## Os04g0388900, Os04g0388900 protein in Oryza sativa

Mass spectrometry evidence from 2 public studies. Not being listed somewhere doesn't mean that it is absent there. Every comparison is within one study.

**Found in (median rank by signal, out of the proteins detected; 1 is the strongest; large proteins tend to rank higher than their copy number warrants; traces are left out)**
shoot (Oryza sativa with Rhizoctonia solani); #2700 of 4300 (1 study)
shoot; #2800 of 4300 (1 study)
leaf; #7100 of 10000 (1 study)